**PF3D7_0509400, DNA-directed RNA polymerase subunit in Plasmodium falciparum**

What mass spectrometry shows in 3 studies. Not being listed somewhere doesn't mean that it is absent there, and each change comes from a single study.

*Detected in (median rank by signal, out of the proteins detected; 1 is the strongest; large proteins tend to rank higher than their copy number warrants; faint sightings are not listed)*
• asexual blood stage (Plasmodium falciparum with Homo sapiens) [#2000 of 5900 (1 study)]
• cultured cells [#1600 of 3800 (2 studies, 840 to 2400)]
• gametocytes [#2800 of 4300 (1 study)]

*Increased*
• GD1 knockout vs wild type, day 3, in Plasmodium falciparum gametocytes in cultured human red blood cells: 1.7× (n=5)
• GD1 knockout vs wild type, day 5, in Plasmodium falciparum gametocytes in cultured human red blood cells: 1.6× (n=5)